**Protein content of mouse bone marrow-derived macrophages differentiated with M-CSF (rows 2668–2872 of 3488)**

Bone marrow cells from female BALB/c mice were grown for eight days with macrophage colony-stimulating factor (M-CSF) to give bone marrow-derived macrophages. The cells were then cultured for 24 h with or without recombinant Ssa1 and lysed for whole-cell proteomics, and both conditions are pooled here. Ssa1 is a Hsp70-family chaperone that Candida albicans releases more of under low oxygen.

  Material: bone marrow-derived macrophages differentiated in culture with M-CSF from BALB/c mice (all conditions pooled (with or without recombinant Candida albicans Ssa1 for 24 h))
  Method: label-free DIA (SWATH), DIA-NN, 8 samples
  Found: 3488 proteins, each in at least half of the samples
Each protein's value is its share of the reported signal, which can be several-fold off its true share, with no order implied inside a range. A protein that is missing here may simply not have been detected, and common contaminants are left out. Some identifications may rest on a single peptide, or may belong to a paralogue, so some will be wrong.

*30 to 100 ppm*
ATP-binding cassette sub-family F member 3 (Abcf3) [Q8K268]; Acetyl-CoA carboxylase 1 (Acaca) [Q5SWU9]; Acetyl-CoA acetyltransferase, cytosolic (Acat2) [Q8CAY6]; Peroxisomal acyl-coenzyme A oxidase 1 (Acox1) [Q9R0H0]; Acetyl-coenzyme A synthetase, cytoplasmic (Acss2) [Q9QXG4]; Double-stranded RNA-specific adenosine deaminase (Adar) [Q99MU3]; Adipose-secreted signaling protein (Adissp) [Q9D1K7]; Arf-GAP with GTPase, ANK repeat and PH domain-containing protein 3 (Agap3) [Q8VHH5]; Arf-GAP domain and FG repeat-containing protein 2 (Agfg2) [Q80WC7]; A-kinase anchor protein 10, mitochondrial (Akap10) [O88845]; A-kinase anchor protein 13 (Akap13) [E9Q394]; Proline-rich AKT1 substrate 1 (Akt1s1) [Q9D1F4]; Alpha-aminoadipic semialdehyde dehydrogenase (Aldh7a1) [Q9DBF1].
Serine/threonine-protein phosphatase 6 regulatory ankyrin repeat subunit B (Ankrd44) [B2RXR6]; AP-1 complex subunit gamma-like 2 (Ap1g2) [O88512]; AP-3 complex subunit mu-2 (Ap3m2) [Q8R2R9]; MICOS complex subunit Mic26 (Apoo) [Q9DCZ4]; Brefeldin A-inhibited guanine nucleotide-exchange protein 2 (Arfgef2) [A2A5R2]; Rho GTPase-activating protein 6 (Arhgap6) [O54834]; AT-rich interactive domain-containing protein 1A (Arid1a) [A2BH40]; Arf-GAP with SH3 domain, ANK repeat and PH domain-containing protein 1 (Asap1) [Q9QWY8]; Activating signal cointegrator 1 complex subunit 3 (Ascc3) [E9PZJ8]; Tether containing UBX domain for GLUT4 (Aspscr1) [Q8VBT9]; Autophagy protein 5 (Atg5) [Q99J83]; Sarcoplasmic/endoplasmic reticulum calcium ATPase 3 (Atp2a3) [Q64518]; ATP synthase F(0) complex subunit C2, mitochondrial (Atp5mc2/Atp5mc3/Atp5mc1) [P56383].
Basal body-orientation factor 1 (Bbof1) [Q3V079]; Bcl-2-like protein 13 (Bcl2l13) [P59017]; BLOC-1-related complex subunit 7 (Borcs7) [Q9CRC6]; Basigin (Bsg) [P18572]; Calcium/calmodulin-dependent protein kinase type 1D (Camk1d) [Q8BW96]; Calpain-5 (Capn5) [O08688]; Caspase-9 (Casp9) [Q8C3Q9]; Caveolin-2 (Cav2) [Q9WVC3]; Coiled-coil domain-containing protein 6 (Ccdc6) [D3YZP9]; Cyclin-Y (Ccny) [Q8BGU5]; Mitochondrial intermembrane space import and assembly protein 40 (Chchd4) [Q8VEA4]; Cysteine and histidine-rich domain-containing protein 1 (Chordc1) [Q9D1P4]; Cytosolic iron-sulfur assembly component 2A (Ciao2a) [Q9DCL2].
Anamorsin (Ciapin1) [Q8WTY4]; C-type lectin domain family 4 member A (Clec4a) [Q9QZ15]; Citramalyl-CoA lyase, mitochondrial (Clybl) [Q8R4N0]; Protein cornichon homolog 4 (Cnih4) [Q9CX13]; 2',3'-cyclic-nucleotide 3'-phosphodiesterase (Cnp) [P16330]; Conserved oligomeric Golgi complex subunit 2 (Cog2) [Q921L5]; COMM domain-containing protein 1 (Commd1) [Q8K4M5]; COMM domain-containing protein 7 (Commd7) [Q8BG94]; Cleavage and polyadenylation specificity factor subunit 7 (Cpsf7) [Q8BTV2]; Cryptochrome-1 (Cry1/Cry2) [P97784]; Di-N-acetylchitobiase (Ctbs) [Q8R242]; Beta-catenin-like protein 1 (Ctnnbl1) [Q9CWL8]; Cytoplasmic FMR1-interacting protein 2 (Cyfip2) [Q5SQX6].
m7GpppX diphosphatase (Dcps) [Q9DAR7]; Peroxisomal 2,4-dienoyl-CoA reductase [(3E)-enoyl-CoA-producing] (Decr2) [Q9WV68]; Derlin-2 (Derl2) [Q8BNI4]; Dihydroorotate dehydrogenase (quinone), mitochondrial (Dhodh) [O35435]; H/ACA ribonucleoprotein complex subunit DKC1 (Dkc1) [Q9ESX5]; DnaJ homolog subfamily B member 4 (Dnajb4) [Q9D832]; Dipeptidyl peptidase 9 (Dpp9) [Q8BVG4]; Selenocysteine-specific elongation factor (Eefsec) [Q9JHW4]; Translation initiation factor eIF2B subunit epsilon (Eif2b5) [Q8CHW4]; EARP and GARP complex-interacting protein 1 (Eipr1) [Q8K0G5]; ER membrane protein complex subunit 4 (Emc4) [Q9CZX9]; Endonuclease domain-containing 1 protein (Endod1) [Q8C522]; Epidermal growth factor receptor substrate 15 (Eps15) [P42567].
Exocyst complex component 6B (Exoc6b) [A6H5Z3]; Exosome complex component RRP4 (Exosc2) [Q8VBV3]; Protein FAM98B (Fam98b) [Q80VD1]; Fibulin-1 (Fbln1) [Q08879]; NADPH:adrenodoxin oxidoreductase, mitochondrial (Fdxr) [Q61578]; Fibronectin (Fn1) [P11276]; Formin-binding protein 1-like (Fnbp1l) [Q8K012]; Fibronectin type-III domain-containing protein 3A (Fndc3a) [Q8BX90]; RNA-binding protein FXR2 (Fxr2) [Q9WVR4]; H/ACA ribonucleoprotein complex subunit 1 (Gar1) [Q9CY66]; Guanylate-binding protein 7 (Gbp7) [Q91Z40]; Ganglioside-induced differentiation-associated protein 2 (Gdap2) [Q9DBL2]; Cytokine-like nuclear factor N-PAC (Glyr1) [Q922P9].
Glucosamine-6-phosphate deaminase 2 (Gnpda2) [Q9CRC9]; GTP-binding protein 1 (Gtpbp1) [O08582]; H-2 class II histocompatibility antigen, A-D alpha chain (H2-Aa) [P04228]; H-2 class II histocompatibility antigen, I-E beta chain (H2-Eb1) [P18469]; Hydroxyacylglutathione hydrolase, mitochondrial (Hagh) [Q99KB8]; E3 ubiquitin-protein ligase HECTD3 (Hectd3) [Q3U487]; Homer protein homolog 3 (Homer3) [Q99JP6]; 17S U2 SnRNP complex component HTATSF1 (Htatsf1) [Q8BGC0]; Voltage-gated hydrogen channel 1 (Hvcn1) [Q3U2S8]; NF-kappa-B essential modulator (Ikbkg) [O88522]; Importin-4 (Ipo4) [Q8VI75]; 3-ketodihydrosphingosine reductase (Kdsr) [Q6GV12]; Kelch-like ECH-associated protein 1 (Keap1) [Q9Z2X8].
Kinesin-like protein KIF1C (Kif1c) [O35071]; Kinesin-like protein KIF3A (Kif3a) [P28741]; Kinesin light chain 2 (Klc2) [O88448]; Kinesin light chain 4 (Klc4) [Q9DBS5]; Kinectin (Ktn1) [Q61595]; La-related protein 4B (Larp4b) [Q6A0A2]; Inner nuclear membrane protein Man1 (Lemd3) [Q9WU40]; Hormone-sensitive lipase (Lipe) [P54310]; Lipase maturation factor 1 (Lmf1) [Q3U3R4]; Alpha-mannosidase 2C1 (Man2c1) [Q91W89]; Protein max (Max) [P28574]; Protein MEMO1 (Memo1) [Q91VH6]; Mitochondrial fission factor (Mff) [Q6PCP5].
Monoglyceride lipase (Mgll) [O35678]; Calcium uptake protein 2, mitochondrial (Micu2) [Q8CD10]; MORF4 family-associated protein 1 (Mrfap1) [Q9CQL7]; Large ribosomal subunit protein uL18m (Mrpl18) [Q9CQL5]; Large ribosomal subunit protein mL46 (Mrpl46) [Q9EQI8]; Small ribosomal subunit protein uS5m (Mrps5) [Q99N87]; Metallothionein-1 (Mt1) [P02802]; Phosphatidylinositol-3,5-bisphosphate 3-phosphatase MTMR6 (Mtmr6) [Q8VE11]; N-alpha-acetyltransferase 10 (Naa10) [Q9QY36]; N-alpha-acetyltransferase 35, NatC auxiliary subunit (Naa35) [Q6PHQ8]; E3 ubiquitin-protein ligase NEDD4-like (Nedd4l) [Q8CFI0]; N-acetylneuraminate lyase (Npl) [Q9DCJ9]; Cytosolic purine 5'-nucleotidase (Nt5c2) [Q3V1L4].
Protein N-terminal asparagine amidohydrolase (Ntan1) [Q64311]; NEDD8 ultimate buster 1 (Nub1) [P54729]; ADP-ribose pyrophosphatase, mitochondrial (Nudt9) [Q8BVU5]; Nuclear pore complex protein Nup54 (Nup54) [Q8BTS4]; Protein O-GlcNAcase (Oga) [Q9EQQ9]; Oxysterol-binding protein-related protein 11 (Osbpl11) [Q8CI95]; Oxysterol-binding protein-related protein 9 (Osbpl9) [A2A8Z1]; Deubiquitinase OTUD6B (Otud6b) [Q8K2H2]; Oxidation resistance protein 1 (Oxr1) [Q4KMM3]; RNA polymerase II-associated factor 1 homolog (Paf1) [Q8K2T8]; Pre-B-cell leukemia transcription factor-interacting protein 1 (Pbxip1) [Q3TVI8]; Peroxisomal membrane protein PEX14 (Pex14) [Q9R0A0]; Phosphoglucomutase-like protein 5 (Pgm5) [Q8BZF8].
CDP-diacylglycerol--glycerol-3-phosphate 3-phosphatidyltransferase, mitochondrial (Pgs1) [Q8BHF7]; Phosphatidylinositol 3-kinase regulatory subunit alpha (Pik3r1) [P26450]; Phosphatidylinositol 5-phosphate 4-kinase type-2 gamma (Pip4k2c) [Q91XU3]; Pleiotropic regulator 1 (Plrg1) [Q922V4]; Phospholipid scramblase 1 (Plscr1) [Q9JJ00]; GDP-fucose protein O-fucosyltransferase 1 (Pofut1) [Q91ZW2]; GDP-fucose protein O-fucosyltransferase 2 (Pofut2) [Q8VHI3]; Protein O-glucosyltransferase 3 (Poglut3) [G5E897]; DNA-directed RNA polymerases I and III subunit RPAC1 (Polr1c) [P52432]; Protoporphyrinogen oxidase (Ppox) [P51175]; Serine/threonine-protein phosphatase 2A 56 kDa regulatory subunit gamma isoform (Ppp2r5c) [Q60996]; Serine/threonine-protein phosphatase 4 regulatory subunit 1 (Ppp4r1) [Q8K2V1]; cAMP-dependent protein kinase catalytic subunit alpha (Prkaca) [P05132].
Prolyl-tRNA synthetase associated domain-containing protein 1 (Prorsd1) [Q9D820]; Presenilin-1 (Psen1) [P49769]; Proteasome subunit beta type-5 (Psmb5) [O55234]; Proteasome assembly chaperone 4 (Psmg4) [P0C7N9]; Uncharacterized protein KIAA1143 homolog (Q8K039); Ras-related protein Rab-7b (Rab7b) [Q8VEA8]; Rab GTPase-binding effector protein 2 (Rabep2) [Q91WG2]; Rab GTPase-activating protein 1 (Rabgap1) [A2AWA9]; Retinoblastoma-binding protein 5 (Rbbp5) [Q8BX09]; Splicing factor 45 (Rbm17) [Q8JZX4]; Receptor expression-enhancing protein 5 (Reep5) [Q60870]; Protein RER1 (Rer1) [Q9CQU3]; Replication factor C subunit 3 (Rfc3) [Q8R323].
Chaperone Ric-8A (Ric8a) [Q3TIR3]; RNA 3'-terminal phosphate cyclase (RtcA) [Q9D7H3]; Sterile alpha motif domain-containing protein 9-like (Samd9l) [Q69Z37]; Protein transport protein Sec16A (Sec16a) [E9QAT4]; SHC-transforming protein 1 (Shc1) [P98083]; Solute carrier family 15 member 3 (Slc15a3) [Q8BPX9]; Solute carrier family 2, facilitated glucose transporter member 6 (Slc2a6) [Q3UDF0]; Large neutral amino acids transporter small subunit 2 (Slc7a8) [Q9QXW9]; Sarcolemmal membrane-associated protein (Slmap) [Q3URD3]; Structural maintenance of chromosomes protein 4 (Smc4) [Q8CG47]; Protein-lysine N-trimethyltransferase SMYD5 (Smyd5) [Q3TYX3]; Transcription factor PU.1 (Spi1) [P17433]; Sulfiredoxin-1 (Srxn1) [Q9D975].
Protein phosphatase Slingshot homolog 3 (Ssh3) [Q8K330]; RNA polymerase II subunit A C-terminal domain phosphatase SSU72 (Ssu72) [Q9CY97]; Signal transducer and activator of transcription 3 (Stat3) [P42227]; Serine/threonine-protein kinase 10 (Stk10) [O55098]; Serine/threonine-protein kinase 11-interacting protein (Stk11ip) [Q3TAA7]; Striatin-4 (Strn4) [P58404]; Dolichyl-diphosphooligosaccharide--protein glycosyltransferase subunit STT3B (Stt3b) [Q3TDQ1]; Inactive C-alpha-formylglycine-generating enzyme 2 (Sumf2) [Q8BPG6]; Surfeit locus protein 6 (Surf6) [P70279]; Synaptojanin-2-binding protein (Synj2bp) [Q9D6K5]; Tapasin-related protein (Tapbpl) [Q8VD31]; Serine/threonine-protein kinase TBK1 (Tbk1) [Q9WUN2]; Transcription factor E3 (Tfe3) [Q64092].
THO complex subunit 5 homolog (Thoc5) [Q8BKT7]; THO complex subunit 7 homolog (Thoc7) [Q7TMY4]; Mechanosensitive cation channel TMEM63A (Tmem63a) [Q91YT8]; DNA topoisomerase 2-beta (Top2b) [Q64511]; Trafficking protein particle complex subunit 11 (Trappc11) [B2RXC1]; Trafficking protein particle complex subunit 6B (Trappc6b) [Q9D289]; Triggering receptor expressed on myeloid cells 2 (Trem2) [Q99NH8]; TP53-regulated inhibitor of apoptosis 1 (Triap1) [Q9D8Z2]; E3 ubiquitin-protein ligase TRIP12 (Trip12) [G5E870]; CCA tRNA nucleotidyltransferase 1, mitochondrial (Trnt1) [Q8K1J6]; Ufm1-specific protease 2 (Ufsp2) [Q99K23]; Uroporphyrinogen decarboxylase (Urod) [P70697]; Ubiquitin carboxyl-terminal hydrolase 19 (Usp19) [Q3UJD6].
Pantetheinase (Vnn1) [Q9Z0K8]; WD repeat and FYVE domain-containing protein 2 (Wdfy2) [Q8BUB4]; WD repeat-containing protein 11 (Wdr11) [Q8K1X1]; WD repeat-containing protein 26 (Wdr26) [Q8C6G8]; WD repeat-containing protein 82 (Wdr82) [Q8BFQ4]; Protein YIPF3 (Yipf3) [Q3UDR8]; ATP-dependent zinc metalloprotease YME1L1 (Yme1l1) [O88967]; Zinc finger CCCH domain-containing protein 15 (Zc3h15) [Q3TIV5]; Zinc finger E-box-binding homeobox 2 (Zeb2) [Q9R0G7]; Abscission/NoCut checkpoint regulator (Zfyve19) [Q9DAZ9].